**Eukaryotic translation initiation factor 3 subunit I (EIF3I) in Homo sapiens (entries 1 to 284 of 1138)**

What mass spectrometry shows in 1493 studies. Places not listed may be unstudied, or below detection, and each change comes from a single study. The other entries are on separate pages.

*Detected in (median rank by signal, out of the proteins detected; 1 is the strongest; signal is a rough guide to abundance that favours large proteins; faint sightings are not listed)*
iPSC-derived neural stem cells (Homo sapiens with Zika virus)  rank 70 of 1500 (1 study)
HEK293T cells (Homo sapiens with Severe acute respiratory syndrome coronavirus 2)  rank 160 of 5200 (1 study)
B-ALL cells  rank 110 of 1800 (1 study)
HK-2 cells  rank 180 of 4600 (2 studies, 74 to 300)
Flp-In 293 cells  rank 260 of 7700 (1 study)
SK-MEL-147 cells  rank 270 of 8000 (1 study)
MD55A3 cells  rank 270 of 7700 (1 study)
1BR3-hTERT cells  rank 280 of 7400 (1 study)
NCI-H1975 cells  rank 240 of 5500 (2 studies, 200 to 280)
NLF cells  rank 200 of 3600 (1 study)
SCaBER cells  rank 250 of 5400 (1 study)
OV81.2 cells  rank 290 of 7200 (1 study)
BLM cells  rank 310 of 7700 (1 study)
OECM-1 cells  rank 290 of 6700 (1 study)
cancer cell lines  rank 300 of 6900 (2 studies, 240 to 360)
lymphoma cell lines  rank 360 of 9100 (1 study)
T-REx-293 cells  rank 330 of 7100 (2 studies, 310 to 350)
293T cells (Homo sapiens with Severe acute respiratory syndrome coronavirus 2)  rank 340 of 7600 (1 study)
epithelial cells  rank 220 of 2900 (1 study)
MEL202 R625G-DEG cells  rank 360 of 7900 (1 study)
HEK293 Flp-In cells  rank 390 of 8400 (1 study)
UT-7 cells  rank 330 of 5900 (1 study)
1321N1 cells  rank 450 of 11000 (1 study)
IMR-90 cells  rank 380 of 7500 (1 study)
Mast97 cells  rank 410 of 8700 (1 study)
mesangial cells  rank 360 of 6800 (1 study)
JeKo-1 cells  rank 330 of 5500 (1 study)
MAST109 cells  rank 410 of 8700 (1 study)
MDA-MB-468 cells  rank 340 of 5600 (5 studies, 310 to 660)
SNU-C5 cells (Homo sapiens with Escherichia coli)  rank 440 of 9100 (1 study)
EOL-1 cells  rank 350 of 5900 (1 study)
WM239A cells  rank 400 of 7200 (1 study)
SCC13 cells  rank 320 of 4400 (1 study)
naive pluripotent stem cells  rank 320 of 4300 (1 study)
KCNR cells  rank 460 of 8700 (1 study)
QBI-293 cells  rank 410 of 7000 (1 study)
urothelial cells (Homo sapiens with BK polyomavirus)  rank 430 of 7500 (1 study)
SNU-C5 cells  rank 440 of 8000 (1 study)
KM12C cells  rank 410 of 6800 (1 study)
OMM2.5 cells  rank 290 of 3400 (1 study)
RT-112 cells  rank 260 of 2600 (2 studies, 160 to 350)
HaCaT cells (Homo sapiens with Human alphaherpesvirus 1)  rank 380 of 5800 (1 study)
SW1463 cells  rank 470 of 8600 (1 study)
HEK293A cells  rank 340 of 4400 (1 study)
SK-MEL-28 cells  rank 430 of 7000 (2 studies, 350 to 500)
MFM223 and MDA-MB-231 cells  rank 430 of 6900 (1 study)
urothelial cells  rank 450 of 7500 (1 study)
hCMEC/D3 cells  rank 390 of 5500 (2 studies, 240 to 540)
293T cells  rank 390 of 5400 (2 studies, 350 to 430)
NT2-D1 cells  rank 370 of 4800 (1 study)
fibroblasts (Homo sapiens with Human betaherpesvirus 5)  rank 450 of 6900 (1 study)
NBL-S cells  rank 340 of 3900 (1 study)
BT40 cells  rank 370 of 4600 (1 study)
GAMG cells  rank 460 of 7000 (2 studies, 410 to 510)
GSC456 glioblastoma stem cells  rank 470 of 7000 (1 study)
LS174T cells  rank 390 of 4700 (2 studies, 340 to 430)
NCH82 cells  rank 290 of 2600 (1 study)
HEK293T cells  rank 400 of 5100 (48 studies, middle half 350 to 530)
HPNE cells  rank 400 of 4900 (1 study)
HEK293 cells  rank 420 of 5500 (52 studies, middle half 340 to 520)
LS180 cells  rank 600 of 11000 (1 study)
giant cell tumor of bone cells  rank 480 of 7000 (1 study)
U1 cells (Homo sapiens with Human immunodeficiency virus 1)  rank 460 of 6400 (1 study)
SK-MEL-239 cells  rank 400 of 4700 (1 study)
A673 cells  rank 450 of 5900 (2 studies, 390 to 520)
Hep3B2.1-7 cells  rank 480 of 6600 (1 study)
PC-3 and PC-3M cells  rank 300 of 2600 (1 study)
SK-MEL-2 cells  rank 480 of 6600 (1 study)
KM12SM cells  rank 490 of 6700 (1 study)
NB1 cells  rank 540 of 8300 (2 studies, 440 to 650)
osteosarcoma cells  rank 500 of 7100 (1 study)
HAP1 cells  rank 500 of 7000 (12 studies, middle half 390 to 570)
placenta barrier model  rank 500 of 7000 (1 study)
Panc-1 cells  rank 450 of 5600 (8 studies, middle half 350 to 530)
bronchial epithelial cells (Homo sapiens with Severe acute respiratory syndrome-related coronavirus)  rank 440 of 5400 (1 study)
UM-UC-3 cells  rank 390 of 4100 (2 studies, 350 to 420)
A431 cells  rank 470 of 6200 (4 studies, 270 to 650)
renal proximal tubular epithelial cells (Homo sapiens with BK polyomavirus)  rank 520 of 7500 (1 study)
cultured cancer cells  rank 550 of 8300 (1 study)
SD-1 cells  rank 460 of 5700 (1 study)
LS1034 cells  rank 540 of 7900 (1 study)
renal proximal tubular epithelial cells  rank 530 of 7500 (1 study)
A549 cells (Homo sapiens with Influenza A virus)  rank 560 of 8600 (3 studies, 530 to 880)
Ramos cells  rank 420 of 4500 (5 studies, 330 to 600)
PL-21 cells  rank 470 of 5700 (1 study)
PLB-985 cells  rank 480 of 5900 (1 study)
Huh7 cells (Homo sapiens with MERS coronavirus)  rank 520 of 6900 (1 study)
OVCAR-8 cells  rank 480 of 6000 (3 studies, 410 to 790)
SeAx cells  rank 370 of 3500 (1 study)
ChiPS4 cells  rank 390 of 3900 (1 study)
SW480 cells  rank 500 of 6500 (9 studies, middle half 420 to 540)
A375 cells  rank 470 of 5600 (16 studies, middle half 360 to 620)
KG-1a cells  rank 480 of 6000 (1 study)
LUHMES cells  rank 430 of 4700 (2 studies, 150 to 710)
JSQ-3 cells  rank 360 of 3300 (1 study)
A1847 cells  rank 420 of 4400 (1 study)
bronchial epithelial cells (Homo sapiens with Severe acute respiratory syndrome coronavirus 2)  rank 460 of 5400 (1 study)
MO3.13 cells  rank 270 of 1800 (4 studies, 260 to 310)
H9 embryonic stem cells  rank 430 of 4600 (1 study)
MV4-11 cells  rank 500 of 6300 (6 studies, 360 to 700)
iPSC-derived myoblasts  rank 480 of 5700 (1 study)
SW48 cells  rank 370 of 3400 (1 study)
OCI-AML5 cells  rank 490 of 5900 (1 study)
SKOV3-IP1 cells  rank 510 of 6300 (1 study)
SK-N-BE(2) cells  rank 520 of 6600 (2 studies, 510 to 530)
Jurkat cells  rank 480 of 5600 (19 studies, middle half 360 to 620)
MCF7 and T47D cells  rank 560 of 7400 (1 study)
fibroblasts (Homo sapiens with human cytomegalovirus)  rank 520 of 6600 (1 study)
HFFF-TERT fibroblasts (Homo sapiens with Human betaherpesvirus 5)  rank 540 of 7000 (2 studies, 360 to 720)
low-grade serous ovarian cancer cells  rank 380 of 3400 (1 study)
Huh7 cells  rank 530 of 6500 (14 studies, middle half 440 to 870)
Ewing sarcoma cells  rank 560 of 7300 (1 study)
induced pluripotent stem cells  rank 550 of 7000 (20 studies, middle half 430 to 650)
iPSC-derived cardiomyocyte differentiation culture  rank 430 of 4400 (1 study)
MelJuSo cells  rank 470 of 5000 (2 studies, 440 to 500)
EGI-1 cells  rank 500 of 5800 (1 study)
Flp-In T-REx 293 cells  rank 600 of 8300 (1 study)
SH-SY5Y cells  rank 560 of 7100 (15 studies, middle half 460 to 730)
ECRF24 cells  rank 380 of 3300 (1 study)
RD cells  rank 580 of 7700 (2 studies, 540 to 620)
LM2 cells  rank 570 of 7400 (1 study)
limbal epithelial stem cells  rank 430 of 4100 (1 study)
HL-60 cells  rank 450 of 4600 (6 studies, 270 to 580)
HT-1080 cells  rank 460 of 4600 (4 studies, 430 to 560)
KG-1 cells  rank 520 of 6000 (1 study)
WPMY-1 cells  rank 380 of 3100 (1 study)
RKO cells  rank 490 of 5200 (9 studies, middle half 390 to 780)
H1975 cells  rank 370 of 3000 (1 study)
NALM-6 cells  rank 610 of 8100 (1 study)
SaOS-2 cells  rank 570 of 7000 (1 study)
keratinocytes  rank 440 of 4100 (6 studies, 340 to 660)
22Rv1 cells  rank 490 of 5100 (9 studies, middle half 450 to 740)
colon cancer cells  rank 540 of 6100 (1 study)
neural progenitor cells  rank 520 of 5700 (5 studies, 510 to 860)
K562 cells  rank 530 of 5900 (24 studies, middle half 380 to 690)
PANC-1 and stellate cell co-culture  rank 320 of 2200 (1 study)
ACHN cells  rank 400 of 3400 (1 study)
SiHa cells (Homo sapiens with Human papillomavirus type 16)  rank 430 of 3900 (1 study)
Huh7 cells (Homo sapiens with SARS coronavirus)  rank 560 of 6500 (1 study)
OCI-AML2 cells  rank 500 of 5200 (2 studies, 400 to 610)
NCI-H23 cells  rank 510 of 5400 (2 studies, 510 to 520)
SK-N-BE(2)-C cells  rank 480 of 4700 (1 study)
HPDE cells  rank 350 of 2500 (1 study)
SK-N-BE(2) cells (Homo sapiens with Human alphaherpesvirus 3)  rank 520 of 5600 (1 study)
MM6 cells  rank 540 of 5900 (1 study)
LN-18 cells  rank 330 of 2300 (1 study)
memory T cells  rank 520 of 5500 (1 study)
hESC-derived organoids  rank 600 of 7200 (1 study)
NCI-H838 cells  rank 400 of 3100 (1 study)
Kasumi-1 cells  rank 480 of 4500 (3 studies, 480 to 650)
HCT116 cells  rank 510 of 5100 (34 studies, middle half 440 to 560)
SKM-1 cells  rank 550 of 6000 (1 study)
cardiac organoids  rank 520 of 5200 (2 studies, 350 to 690)
dental pulp stem cells  rank 470 of 4400 (1 study)
DAOY cells  rank 550 of 5900 (2 studies, 430 to 670)
Calu-3 cells (Homo sapiens with Severe acute respiratory syndrome coronavirus 2)  rank 620 of 7400 (4 studies, 530 to 1100)
KARPAS-45 cells  rank 420 of 3400 (1 study)
TEX cells  rank 590 of 6800 (1 study)
SUM159PT cells  rank 540 of 5600 (6 studies, 470 to 1200)
U251 cells  rank 530 of 5400 (3 studies, 520 to 590)
H460 cells  rank 500 of 4800 (2 studies)
PEER cells  rank 420 of 3400 (1 study)
N/TERT keratinocytes  rank 500 of 4700 (1 study)
HEL92.1.7 cells  rank 550 of 5800 (1 study)
U937 cells  rank 530 of 5400 (6 studies, 360 to 1000)
LM3 cells  rank 530 of 5300 (1 study)
HFF-1 cells (Homo sapiens with Monkeypox virus)  rank 400 of 3000 (1 study)
THP-1 cells (Homo sapiens with Semliki Forest virus)  rank 510 of 4900 (1 study)
TIG-3 cells  rank 600 of 6700 (1 study)
DLD-1 cells  rank 450 of 3800 (9 studies, middle half 370 to 610)
glioblastoma stem cells  rank 430 of 3400 (1 study)
RPE1 cells  rank 410 of 3000 (5 studies, 260 to 820)
DKFZ-BT40 cells  rank 550 of 5600 (1 study)
HFFF2 cells (Homo sapiens with Human betaherpesvirus 5)  rank 610 of 6800 (1 study)
A549-ACE2 cells (Homo sapiens with Severe acute respiratory syndrome-related coronavirus)  rank 560 of 5700 (1 study)
MIA PaCa-2 cells  rank 530 of 5200 (12 studies, middle half 430 to 600)
Mono-Mac-6 cells  rank 580 of 6000 (1 study)
Ewing sarcoma xenograft tumors (Homo sapiens with Mus musculus)  rank 560 of 5600 (1 study)
MDA-MB-231 cells  rank 480 of 4100 (40 studies, middle half 370 to 710)
A549-ACE2 cells (Homo sapiens with Severe acute respiratory syndrome coronavirus 2)  rank 570 of 5700 (3 studies, 440 to 970)
NCI-H1650 cells  rank 440 of 3300 (1 study)
pancreatic stellate cells  rank 390 of 2600 (2 studies, 360 to 410)
A431/CCKBR cells  rank 450 of 3500 (1 study)
HPB-ALL cells  rank 430 of 3200 (1 study)
SNU-423 cells  rank 620 of 6600 (1 study)
NT2 cells  rank 600 of 6100 (2 studies, 450 to 740)
PSN1 cells  rank 720 of 8900 (1 study)
A-498 cells  rank 560 of 5300 (2 studies, 420 to 690)
CCRF-CEM cells  rank 460 of 3600 (1 study)
trophoblast stem cells  rank 560 of 5200 (2 studies, 420 to 700)
ALL-SIL cells  rank 440 of 3300 (1 study)
A549-ACE2 cells  rank 580 of 5700 (3 studies, 410 to 920)
pericytes  rank 620 of 6500 (1 study)
JHOC-5 cells  rank 640 of 6900 (2 studies, 540 to 740)
AC16 cells (Homo sapiens with Severe acute respiratory syndrome coronavirus 2)  rank 510 of 4400 (1 study)
A549 cells  rank 610 of 6200 (31 studies, middle half 540 to 830)
MOLM-13 cells  rank 540 of 4800 (4 studies, 520 to 850)
H4 neuroglioma cells  rank 460 of 3500 (1 study)
Patu-T cells  rank 410 of 2800 (1 study)
AML cells  rank 600 of 5800 (4 studies, 440 to 1600)
HFFF-TERT fibroblasts  rank 650 of 6900 (2 studies, 540 to 760)
iPSC-derived cardiac cells  rank 650 of 6800 (1 study)
HCC827 cells  rank 530 of 4500 (2 studies, 440 to 620)
NCI-H2030 cells  rank 590 of 5600 (2 studies, 510 to 670)
VM-Cub-1 cells  rank 390 of 2400 (1 study)
Huh7 cells (Homo sapiens with Severe acute respiratory syndrome coronavirus 2)  rank 610 of 5900 (2 studies, 500 to 720)
prostate cancer organoids  rank 670 of 7100 (1 study)
LPS141 cells  rank 650 of 6600 (1 study)
HFF-1 cells  rank 550 of 4700 (4 studies, 390 to 660)
143B cells  rank 540 of 4500 (1 study)
KMS-34 cells  rank 540 of 4700 (1 study)
SCC61 cells  rank 460 of 3300 (1 study)
T cells  rank 490 of 3700 (7 studies, 280 to 680)
MOLT-4 cells  rank 600 of 5600 (2 studies, 510 to 690)
HMy2.C1R cells  rank 710 of 7700 (1 study)
H1688 cells  rank 380 of 2200 (1 study)
activated CD4+ T cells  rank 480 of 3400 (1 study)
CD34+ hematopoietic stem/progenitor cells  rank 680 of 7000 (1 study)
mesenchymal stem cells  rank 560 of 4800 (4 studies, 460 to 690)
olfactory neuroepithelial cells  rank 440 of 2900 (1 study)
A549 cells (Homo sapiens with Human adenovirus C serotype 5)  rank 610 of 5600 (1 study)
LP-1 cells  rank 740 of 8100 (1 study)
MUTZ-3 cells  rank 530 of 4200 (1 study)
glioblastoma cells  rank 660 of 6400 (5 studies, 430 to 1800)
SU-DIPGXIII cells  rank 420 of 2600 (1 study)
H226 cells  rank 460 of 3100 (1 study)
P12-ICHIKAWA cells  rank 470 of 3300 (1 study)
C-28/I2 cells  rank 510 of 3800 (1 study)
SIG-M5 cells  rank 630 of 5800 (1 study)
OCI cells  rank 440 of 2900 (1 study)
head and neck squamous cell carcinoma tumor  rank 790 of 9200 (1 study)
C1R cells  rank 390 of 2200 (1 study)
DU145 cells  rank 650 of 6200 (2 studies, 580 to 720)
HBEC3-KT cells  rank 560 of 4600 (1 study)
H4 cells  rank 590 of 5100 (1 study)
SW620 cells  rank 590 of 5000 (6 studies, 360 to 690)
HGEK-16 gingival keratinocytes (Homo sapiens with Aggregatibacter actinomycetemcomitans)  rank 480 of 3300 (1 study)
WM-266-4 cells  rank 410 of 2500 (1 study)
ML-2 cells  rank 630 of 5800 (1 study)
HFFF-TERT fibroblasts (Homo sapiens with Vaccinia virus)  rank 690 of 6900 (2 studies, 610 to 780)
SK-N-SH cells (Homo sapiens with Severe acute respiratory syndrome coronavirus 2)  rank 570 of 4600 (1 study)
2102Ep cells  rank 470 of 3200 (1 study)
RPMI-8226 cells  rank 580 of 4900 (3 studies, 500 to 920)
RS4;11 cells  rank 640 of 5800 (1 study)
92-1 cells  rank 450 of 2900 (1 study)
pluripotent stem cells  rank 630 of 5600 (1 study)
HMEC-1 cells  rank 480 of 3300 (1 study)
cervical squamous cell carcinoma cells  rank 670 of 6300 (1 study)
PC-3 cells  rank 640 of 5800 (10 studies, middle half 460 to 790)
LX-2 cells  rank 730 of 7300 (2 studies, 720 to 730)
Huh1 cells  rank 650 of 5900 (2 studies, 470 to 840)
GP2d cells  rank 670 of 6200 (1 study)
BE(2)-C cells  rank 630 of 5400 (2 studies, 480 to 780)
trophectoderm-like cells  rank 790 of 8600 (1 study)
differentiated neural progenitor cells  rank 660 of 5900 (1 study)
HFF-1 cells (Homo sapiens with Human betaherpesvirus 5)  rank 610 of 5100 (1 study)
Expi293F cells  rank 500 of 3400 (1 study)
pancreatic cancer cell lines  rank 510 of 3500 (1 study)
NB4 cells  rank 610 of 4900 (2 studies, 420 to 790)
RPTEC/TERT1 cells  rank 500 of 3300 (2 studies, 460 to 540)
BxPC-3 cells  rank 500 of 3300 (3 studies, 500 to 530)
bone marrow mesenchymal stem cells  rank 550 of 4000 (3 studies, 510 to 860)
OCI-AML3 cells  rank 570 of 4300 (3 studies, 400 to 640)
DKFZ-BT66 cells  rank 660 of 5700 (1 study)
tumor pericytes  rank 650 of 5600 (1 study)
SUIT-2 cells  rank 420 of 2300 (2 studies, 370 to 460)
telencephalic organoids  rank 670 of 5900 (1 study)
ERα-CALUX cells  rank 600 of 4700 (1 study)
iPS cells  rank 510 of 3400 (5 studies, 420 to 630)
OPM-2 cells  rank 800 of 8100 (1 study)
KBM-7 cells  rank 770 of 7500 (1 study)
451Lu cells  rank 560 of 4000 (1 study)
HUVEC-CS cells  rank 680 of 5900 (1 study)
UPMD2 cells  rank 500 of 3200 (1 study)
bone marrow leukemic blasts  rank 410 of 2200 (1 study)
ovarian clear cell carcinoma cells  rank 700 of 6100 (1 study)
HEL cells  rank 660 of 5500 (1 study)
embryonic stem cells  rank 760 of 7200 (5 studies, 420 to 1100)
BT-474 cells  rank 690 of 5800 (4 studies, 580 to 1400)
U2OS cells  rank 630 of 4800 (20 studies, middle half 500 to 690)
pelvis  rank 660 of 5400 (1 study)
SET-2 cells  rank 690 of 5900 (1 study)
brainstem organoids  rank 500 of 3000 (1 study)
kidney tubular epithelial cells  rank 870 of 9200 (1 study)